Lrrc19 Leucine-rich repeat-containing protein 19 in Mus musculus

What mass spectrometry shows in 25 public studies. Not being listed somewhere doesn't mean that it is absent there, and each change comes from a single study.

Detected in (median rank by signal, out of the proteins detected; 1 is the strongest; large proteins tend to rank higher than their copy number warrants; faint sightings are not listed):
  urine | no. 330 of 580 (3 studies, 260 to 590)
  jejunum | no. 2100 of 7600 (2 studies, 1000 to 3100)
  kidney tubules | no. 2400 of 6100 (2 studies, 2300 to 2500)
  ileum | no. 2400 of 6100 (1 study)
  small intestine epithelium | no. 2700 of 4900 (1 study)
  distal colon | no. 3000 of 6000 (1 study)
  intestine | no. 3500 of 7600 (3 studies, 1300 to 4400)
  proximal colon | no. 3200 of 5900 (1 study)
  kidney | no. 3400 of 6600 (9 studies, middle half 3200 to 3900)
  intestinal epithelial cells | no. 3900 of 7300 (1 study)
  colon epithelium (Mus musculus with Citrobacter rodentium) | no. 4000 of 6300 (1 study)
  colon epithelial cells | no. 4400 of 7300 (2 studies, 3800 to 5000)

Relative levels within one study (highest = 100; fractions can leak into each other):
  kidney 100, brain 28, liver 27

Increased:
  differentiated enterocyte-like state (Wnt inhibition with IWP-2) vs crypt-like state (Wnt stimulation with CHIR99021) — mini-gut organoids grown from mouse Lgr5+ intestinal stem cells in Matrigel — quantified only in differentiated (n=3)
  differentiated (Wnt inhibition, IWP-2) vs crypt-like (Wnt stimulation, CHIR99021) — mini-gut organoids grown in Matrigel from mouse Lgr5+ intestinal stem cells — quantified only in Differentiated (n=3)
  4 weeks vs 1 week of age — kidney of C57BL/6J mice — 2.8× (n=10)

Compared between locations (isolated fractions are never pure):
  villi vs crypts, both pair-fed — Mus musculus — quantified only in Villi pair-fed (n=7)
  kidney vs brain — Mus musculus — 3.5× higher (n=2)